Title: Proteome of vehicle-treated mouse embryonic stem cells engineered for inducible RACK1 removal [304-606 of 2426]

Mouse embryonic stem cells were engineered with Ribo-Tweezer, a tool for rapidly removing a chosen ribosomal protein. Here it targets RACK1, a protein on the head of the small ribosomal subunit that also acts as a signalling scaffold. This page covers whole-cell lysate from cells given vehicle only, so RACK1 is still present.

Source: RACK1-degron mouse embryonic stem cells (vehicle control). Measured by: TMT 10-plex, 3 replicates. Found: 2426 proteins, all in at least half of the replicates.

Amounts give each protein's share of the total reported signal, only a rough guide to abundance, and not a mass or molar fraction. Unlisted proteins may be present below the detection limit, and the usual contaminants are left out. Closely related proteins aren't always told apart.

symbol	protein	abundance (%)
H1-1	Histone H1.1	0.083
Smc2	Structural maintenance of chromosomes protein 2	0.083
Bcat1	Branched-chain-amino-acid aminotransferase, cytosolic	0.083
Rtcb	RNA-splicing ligase RtcB homolog	0.083
Abcf2/Pou5f2	ATP-binding cassette sub-family F member 2	0.083
Myh9	Myosin-9	0.082
Atp2a2/Atp2a1/Atp2a3	Sarcoplasmic/endoplasmic reticulum calcium ATPase 2	0.081
Sin3a	Paired amphipathic helix protein Sin3a	0.081
Ckap5	Cytoskeleton-associated protein 5	0.081
Hist1h2af/H2ac15/H2ac25/…	Histone H2A type 1-F	0.081
Uba2	SUMO-activating enzyme subunit 2	0.081
Wars1	Tryptophan--tRNA ligase, cytoplasmic	0.08
Taldo1	Transaldolase	0.08
Rsl1d1	Ribosomal L1 domain-containing protein 1	0.079
Rpl10	Large ribosomal subunit protein uL16	0.079
Cops5	COP9 signalosome complex subunit 5	0.079
Tufm	Elongation factor Tu, mitochondrial	0.078
Sephs1	Selenide, water dikinase 1	0.078
Cnot1	CCR4-NOT transcription complex subunit 1	0.078
Upf1	Regulator of nonsense transcripts 1	0.077
Hnrnpc	Heterogeneous nuclear ribonucleoproteins C1/C2	0.077
Mtco2	Cytochrome c oxidase subunit 2	0.077
Psmc3	26S proteasome regulatory subunit 6A	0.077
Rps6	Small ribosomal subunit protein eS6	0.077
Rps14	Small ribosomal subunit protein uS11	0.077
Prdx2	Peroxiredoxin-2	0.076
Nono	Non-POU domain-containing octamer-binding protein	0.076
Gemin4	Gem (Nuclear organelle) associated protein 4	0.076
Fscn1	Fascin	0.076
Huwe1	E3 ubiquitin-protein ligase HUWE1	0.076
Ube4b	Ubiquitin conjugation factor E4 B	0.075
Dnmt1	DNA (cytosine-5)-methyltransferase 1	0.075
Sfpq	Splicing factor, proline- and glutamine-rich	0.075
Dkc1	H/ACA ribonucleoprotein complex subunit DKC1	0.074
Xpo5	Exportin-5	0.074
Hnrnpd	Heterogeneous nuclear ribonucleoprotein D0	0.074
Ctbp2	C-terminal-binding protein 2	0.074
Grhpr	Glyoxylate reductase/hydroxypyruvate reductase	0.074
Mcm4	DNA replication licensing factor MCM4	0.074
Psmd3	26S proteasome non-ATPase regulatory subunit 3	0.074
Kars1	Lysine--tRNA ligase	0.074
Uqcrc1	Cytochrome b-c1 complex subunit 1, mitochondrial	0.073
Gspt1/Gspt2	Eukaryotic peptide chain release factor GTP-binding subunit ERF3A	0.073
Immt	MICOS complex subunit Mic60	0.073
Dhx15	ATP-dependent RNA helicase DHX15	0.073
Tpp2	Tripeptidyl-peptidase 2	0.073
RTRAF	RNA transcription, translation and transport factor protein	0.072
Enah	Protein enabled homolog	0.072
Rpl15	Large ribosomal subunit protein eL15	0.072
Rcc2	Protein RCC2	0.071
Ruvbl2	RuvB-like 2	0.071
Rab1a/Rab1b	Ras-related protein Rab-1A	0.071
Paics	Bifunctional phosphoribosylaminoimidazole carboxylase/phosphoribosylaminoimidazole succinocarboxamide synthetase	0.071
Psma2	Proteasome subunit alpha type-2	0.071
Adss2/Adss1	Adenylosuccinate synthetase isozyme 2	0.071
Prpsap2	Phosphoribosyl pyrophosphate synthase-associated protein 2	0.071
Macf1	Microtubule-actin cross-linking factor 1, isoforms 1/2/3/4	0.07
Atp5po	ATP synthase peripheral stalk subunit OSCP, mitochondrial	0.07
Oxsr1	Serine/threonine-protein kinase OSR1	0.07
Eif4g2	Eukaryotic translation initiation factor 4 gamma 2	0.069
Cul2	Cullin-2	0.069
Wdr18	WD repeat-containing protein 18	0.069
Ywhae	14-3-3 protein epsilon	0.069
Rbpms	RNA-binding protein with multiple splicing	0.069
Lyar	Cell growth-regulating nucleolar protein	0.069
Npepps	Puromycin-sensitive aminopeptidase	0.068
Psmb2	Proteasome subunit beta type-2	0.068
Thumpd1	THUMP domain-containing protein 1	0.068
Ppid	Peptidyl-prolyl cis-trans isomerase D	0.068
Rps9	Small ribosomal subunit protein uS4	0.068
Slc2a3	Solute carrier family 2, facilitated glucose transporter member 3	0.068
Fkbp3	Peptidyl-prolyl cis-trans isomerase FKBP3	0.068
Gfpt2	Glutamine--fructose-6-phosphate aminotransferase [isomerizing] 2	0.067
Psmd13	26S proteasome non-ATPase regulatory subunit 13	0.067
Etfa	Electron transfer flavoprotein subunit alpha, mitochondrial	0.067
Hsph1	Heat shock protein 105 kDa	0.067
Ahsa1	Activator of 90 kDa heat shock protein ATPase homolog 1	0.067
Pola1	DNA polymerase alpha catalytic subunit	0.067
Gfus	GDP-L-fucose synthase	0.067
Snrpf	Small nuclear ribonucleoprotein F	0.067
Yars1	Tyrosine--tRNA ligase, cytoplasmic	0.067
Tsn	Translin	0.067
Ppib	Peptidyl-prolyl cis-trans isomerase B	0.066
Ogdhl	oxoglutarate dehydrogenase (succinyl-transferring)	0.066
Eif4e	Eukaryotic translation initiation factor 4E	0.066
Slc25a3	Solute carrier family 25 member 3	0.066
Ddx56	Probable ATP-dependent RNA helicase DDX56	0.066
Xrcc6	X-ray repair cross-complementing protein 6	0.066
Smc4	Structural maintenance of chromosomes protein 4	0.066
Prmt1/Prmt8	Protein arginine N-methyltransferase 1	0.066
Cox5a	Cytochrome c oxidase subunit 5A, mitochondrial	0.066
Ahnak	AHNAK nucleoprotein	0.066
Rpl27	Large ribosomal subunit protein eL27	0.066
Trip13	Pachytene checkpoint protein 2 homolog	0.066
Ctps1	CTP synthase 1	0.065
Thop1	Thimet oligopeptidase	0.065
Pabpc4	Polyadenylate-binding protein	0.065
Tjp2/Tjp3	Tight junction protein 2	0.065
Nampt	Nicotinamide phosphoribosyltransferase	0.065
Pold1	DNA polymerase delta catalytic subunit	0.065
Sptbn1/Sptb	Spectrin beta chain, non-erythrocytic 1	0.065
Psmc1	26S proteasome regulatory subunit 4	0.065
Cstf3	Cleavage stimulation factor subunit 3	0.065
Lgals3	Galectin-3	0.065
Anp32a/Anp32c	Acidic leucine-rich nuclear phosphoprotein 32 family member A	0.065
Tubb2b/Tubb2a	Tubulin beta-2B chain	0.065
Mov10	Putative helicase MOV-10	0.065
Eif3c	Eukaryotic translation initiation factor 3 subunit C	0.065
Psma5	Proteasome subunit alpha type-5	0.065
Psma1	Proteasome subunit alpha type-1	0.065
Idh1	Isocitrate dehydrogenase [NADP] cytoplasmic	0.064
Bzw1	eIF5-mimic protein 2	0.064
Idh2	Isocitrate dehydrogenase [NADP], mitochondrial	0.064
Eef1b	Elongation factor 1-beta	0.064
Gpd2	Glycerol-3-phosphate dehydrogenase, mitochondrial	0.064
Rpl12	Large ribosomal subunit protein uL11	0.063
Tnpo2	Transportin-2	0.062
Psma4	Proteasome subunit alpha type-4	0.062
Cndp2	Cytosolic non-specific dipeptidase	0.062
Eef1d	Elongation factor 1-delta	0.062
Dhx9	ATP-dependent RNA helicase A	0.062
Eftud2	116 kDa U5 small nuclear ribonucleoprotein component	0.062
Dtymk	Thymidylate kinase	0.062
Farsb	Phenylalanine--tRNA ligase beta subunit	0.061
Dek	Protein DEK	0.061
Ebna1bp2	Probable rRNA-processing protein EBP2	0.061
Polr2a	DNA-directed RNA polymerase II subunit RPB1	0.061
G3bp2	Ras GTPase-activating protein-binding protein 2	0.061
Nup98	Nuclear pore complex protein Nup98-Nup96	0.061
Mcts1	Malignant T-cell-amplified sequence 1	0.061
Otub1	Ubiquitin thioesterase OTUB1	0.061
Pdia6	Protein disulfide-isomerase A6	0.061
Rpl32/Rpl32-ps	Large ribosomal subunit protein eL32	0.06
Serbp1	SERPINE1 mRNA-binding protein 1	0.06
Elp3	Elongator complex protein 3	0.06
Rpl18	Large ribosomal subunit protein eL18	0.06
Lonp1	Lon protease homolog, mitochondrial	0.06
Stoml2	Stomatin-like protein 2, mitochondrial	0.059
Tcerg1/Tcerg1l	Transcription elongation regulator 1	0.059
Pebp1	Phosphatidylethanolamine-binding protein 1	0.059
Nars1	Asparagine--tRNA ligase, cytoplasmic	0.059
Canx	Calnexin	0.058
Snrpd2	Small nuclear ribonucleoprotein Sm D2	0.058
Nrdc	Nardilysin	0.058
Psmd6	26S proteasome non-ATPase regulatory subunit 6	0.058
Blmh	Bleomycin hydrolase	0.057
Vps4b/Vps4a	Vacuolar protein sorting-associated protein 4B	0.057
Nudc	Nuclear migration protein nudC	0.057
Aimp2	Aminoacyl tRNA synthase complex-interacting multifunctional protein 2	0.057
Cyb5r3	NADH-cytochrome b5 reductase 3	0.057
Psma3	Proteasome subunit alpha type-3	0.056
Fdps	Farnesyl pyrophosphate synthase	0.056
Rbm25	RNA-binding protein 25	0.056
Ap2a2	AP-2 complex subunit alpha-2	0.056
Snrpa1	U2 small nuclear ribonucleoprotein A'	0.056
Mcmbp	Mini-chromosome maintenance complex-binding protein	0.056
Dcakd	Dephospho-CoA kinase domain-containing protein	0.056
Uchl5	Ubiquitin carboxyl-terminal hydrolase isozyme L5	0.055
Ubxn1	UBX domain-containing protein 1	0.055
Lrrc59	Leucine-rich repeat-containing protein 59	0.055
Ckap4	Cytoskeleton-associated protein 4	0.055
Rbbp4	Histone-binding protein RBBP4	0.055
Hpf1	Histone PARylation factor 1	0.055
Gsta4	Glutathione S-transferase A4	0.055
Trim25	E3 ubiquitin/ISG15 ligase TRIM25	0.055
Naa25	N-alpha-acetyltransferase 25, NatB auxiliary subunit	0.055
Ktn1	Kinectin	0.055
Nup37	Nucleoporin Nup37	0.054
Sf3a1	Splicing factor 3A subunit 1	0.054
Trap1	Heat shock protein 75 kDa, mitochondrial	0.054
Arl8b/Arl8a	ADP-ribosylation factor-like protein 8B	0.054
Twf2	Twinfilin-2	0.054
Tfrc	Transferrin receptor protein 1	0.054
Nedd4l	E3 ubiquitin-protein ligase NEDD4-like	0.053
Snrpe	Small nuclear ribonucleoprotein E	0.053
Hells	Lymphocyte-specific helicase	0.053
Eif3i	Eukaryotic translation initiation factor 3 subunit I	0.053
Birc6	Dual E2 ubiquitin-conjugating enzyme/E3 ubiquitin-protein ligase BIRC6	0.053
Abcf1/Mtus2	ATP-binding cassette sub-family F member 1	0.053
Mat2a/Mat1a	S-adenosylmethionine synthase isoform type-2	0.053
Ogt	UDP-N-acetylglucosamine--peptide N-acetylglucosaminyltransferase 110 kDa subunit	0.053
Ywhaz	14-3-3 protein zeta/delta	0.052
Dstn/Cfl2	Destrin	0.052
Srrt	Serrate RNA effector molecule homolog	0.052
Cdk4	Cyclin-dependent kinase 4	0.052
Uggt1	UDP-glucose:glycoprotein glucosyltransferase 1	0.052
Hint1	Adenosine 5'-monophosphoramidase HINT1	0.052
Rfc4	Replication factor C subunit 4	0.052
Lypla1	Acyl-protein thioesterase 1	0.051
Eif3d	Eukaryotic translation initiation factor 3 subunit D	0.051
Ezh2	Histone-lysine N-methyltransferase EZH2	0.051
Cpsf2	Cleavage and polyadenylation specificity factor subunit 2	0.051
Arpc2	Actin-related protein 2/3 complex subunit 2	0.051
Gfm1	Elongation factor G, mitochondrial	0.051
Eif2s2	Eukaryotic translation initiation factor 2 subunit 2	0.051
Rbmxl2		0.051
Tubb4b/Tubb4a/Tubb1	Tubulin beta-4B chain	0.051
Tubb3	Tubulin beta-3 chain	0.05
Rtn4	Reticulon-4	0.05
Ciapin1	Anamorsin	0.05
Wdr1	WD repeat-containing protein 1	0.05
Akr1a1	Aldo-keto reductase family 1 member A1	0.05
Septin2	Septin-2	0.05
Herc4	Probable E3 ubiquitin-protein ligase HERC4	0.05
Eif2s3x/Eif2s3y	Eukaryotic translation initiation factor 2 subunit 3, X-linked	0.05
Adh5	Alcohol dehydrogenase class-3	0.049
Get3	ATPase GET3	0.049
Cs	Citrate synthase, mitochondrial	0.049
Bms1	BMS1 homolog, ribosome assembly protein (Yeast)	0.049
Gstp1/Gstp2	Glutathione S-transferase P 1	0.049
Ttll12	Tubulin--tyrosine ligase-like protein 12	0.049
Dpp3	Dipeptidyl peptidase 3	0.049
Ddx6	Probable ATP-dependent RNA helicase DDX6	0.048
Rpa1	Replication protein A 70 kDa DNA-binding subunit	0.048
Psmd12	26S proteasome non-ATPase regulatory subunit 12	0.048
Nol6	Nucleolar protein 6	0.048
Ap2b1	AP-2 complex subunit beta	0.048
Hspb1	Heat shock protein beta-1	0.048
Pak2/Pak3	Serine/threonine-protein kinase PAK 2	0.048
Sf1/Espn	Splicing factor 1	0.048
Umps	Uridine 5'-monophosphate synthase	0.047
Edc4	Enhancer of mRNA-decapping protein 4	0.047
Cap1	Adenylyl cyclase-associated protein 1	0.047
Smu1	WD40 repeat-containing protein SMU1	0.047
Atp5f1c	ATP synthase F(1) complex subunit gamma, mitochondrial	0.047
Aldh9a1	4-trimethylaminobutyraldehyde dehydrogenase	0.047
Ddt	D-dopachrome decarboxylase	0.047
Eif5b	Eukaryotic translation initiation factor 5B	0.047
Pum3	Pumilio homolog 3	0.047
Atxn2l	Ataxin-2-like protein	0.047
Psma7/Psma8	Proteasome subunit alpha type-7	0.046
Dnm1l	Dynamin-1-like protein	0.046
Psmd14	26S proteasome non-ATPase regulatory subunit 14	0.046
Dnaja2	DnaJ homolog subfamily A member 2	0.046
Eif2s1	Eukaryotic translation initiation factor 2 subunit 1	0.046
Ogdh	2-oxoglutarate dehydrogenase complex component E1	0.046
Tex10	Testis-expressed protein 10	0.046
Phb2	Prohibitin-2	0.046
Nup133	Nuclear pore complex protein Nup133	0.045
Prpf3	U4/U6 small nuclear ribonucleoprotein Prp3	0.045
Nif3l1	NIF3-like protein 1	0.045
Uso1	General vesicular transport factor p115	0.045
Pafah1b3	Platelet-activating factor acetylhydrolase IB subunit alpha1	0.045
Dppa5a/Dppa5b	Developmental pluripotency-associated protein 5A	0.045
Ppp2r2a/Ppp2r2b/Ppp2r2c	Serine/threonine-protein phosphatase 2A 55 kDa regulatory subunit B alpha isoform	0.045
Sympk	Symplekin	0.045
Picalm	Phosphatidylinositol-binding clathrin assembly protein	0.045
Pcna	Proliferating cell nuclear antigen	0.044
Lire1	LINE-1 retrotransposable element ORF1 protein	0.044
Apobec3	DNA dC->dU-editing enzyme APOBEC-3	0.044
Tcof1	Treacle protein	0.044
Cops6	COP9 signalosome complex subunit 6	0.044
Sae1	SUMO-activating enzyme subunit 1	0.044
Sptan1	Spectrin alpha chain, non-erythrocytic 1	0.044
Api5	Apoptosis inhibitor 5	0.044
Gtpbp4	GTP-binding protein 4	0.044
Eif4b	Eukaryotic translation initiation factor 4B	0.044
Dimt1	Dimethyladenosine transferase	0.044
Bccip	BRCA2 and CDKN1A-interacting protein	0.044
Pds5a	Sister chromatid cohesion protein PDS5 homolog A	0.043
Pfdn2	Prefoldin subunit 2	0.043
Prpf4	U4/U6 small nuclear ribonucleoprotein Prp4	0.043
Eif3g	Eukaryotic translation initiation factor 3 subunit G	0.043
Nop2	28S rRNA (cytosine-C(5))-methyltransferase	0.043
Acat2	Acetyl-CoA acetyltransferase, cytosolic	0.043
Vdac2	Non-selective voltage-gated ion channel VDAC2	0.043
Acot9/Acot10	Acyl-coenzyme A thioesterase 9, mitochondrial	0.043
Rps16	Small ribosomal subunit protein uS9	0.043
Vapa	Vesicle-associated membrane protein-associated protein A	0.042
Ptrh2	Peptidyl-tRNA hydrolase 2, mitochondrial	0.042
Mdh1	Malate dehydrogenase, cytoplasmic	0.042
Vat1	Synaptic vesicle membrane protein VAT-1 homolog	0.042
Ccnb1	G2/mitotic-specific cyclin-B1	0.042
Plin3	Perilipin-3	0.042
Actn1	Alpha-actinin-1	0.042
Fubp1	Far upstream element-binding protein 1	0.042
Khsrp	Far upstream element-binding protein 2	0.042
Mapre1	Microtubule-associated protein RP/EB family member 1	0.042
Pmpca	Mitochondrial-processing peptidase subunit alpha	0.042
Psme3	Proteasome activator complex subunit 3	0.041
Rpl19	Large ribosomal subunit protein eL19	0.041
Eif3e	Eukaryotic translation initiation factor 3 subunit E	0.041
Vcl	Vinculin	0.041
Aldh7a1	Alpha-aminoadipic semialdehyde dehydrogenase	0.041
Scrib	Protein scribble homolog	0.041
Wdr12	Ribosome biogenesis protein WDR12	0.041
Diaph1	Protein diaphanous homolog 1	0.041
Ctr9	RNA polymerase-associated protein CTR9 homolog	0.041
Lbr	Delta(14)-sterol reductase LBR	0.04
Hk2	Hexokinase-2	0.04
Nup160	Nuclear pore complex protein Nup160	0.04
Anp32e	Acidic leucine-rich nuclear phosphoprotein 32 family member E	0.04
Hcfc1/Hcfc2	Host cell factor 1	0.04
Uba6	Ubiquitin-like modifier-activating enzyme 6	0.04
Pno1	RNA-binding protein PNO1	0.04
Nup93	Nuclear pore complex protein Nup93	0.04
Ddx18	ATP-dependent RNA helicase DDX18	0.04
Atad3a	ATPase family AAA domain-containing protein 3A	0.04
C1qbp	Complement component 1 Q subcomponent-binding protein, mitochondrial	0.039
Mif	Macrophage migration inhibitory factor	0.039
Nvl	Nuclear valosin-containing protein-like	0.039
Icam1	Intercellular adhesion molecule 1	0.039
Sar1b	Small COPII coat GTPase SAR1B	0.039